**Legumain (Lgmn) in Cricetulus griseus**

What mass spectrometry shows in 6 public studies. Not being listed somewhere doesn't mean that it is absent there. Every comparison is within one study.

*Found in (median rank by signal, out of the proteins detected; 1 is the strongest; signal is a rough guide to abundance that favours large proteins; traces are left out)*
CHO-K1 cells — no. 810 of 4400 (3 studies, 780 to 1200)
CHO cells — no. 530 of 1100 (1 study)
CHO-K1GS cells — no. 1200 of 4700 (1 study)

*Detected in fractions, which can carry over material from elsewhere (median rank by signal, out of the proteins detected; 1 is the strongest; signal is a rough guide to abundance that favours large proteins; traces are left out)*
CHO cells, culture medium — no. 160 of 1400 (1 study)

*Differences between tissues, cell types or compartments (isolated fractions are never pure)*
Cricetulus griseus CHO-K1 cells | small extracellular vesicles vs microvesicles, late death phase | quantified only in EV late death (n=2)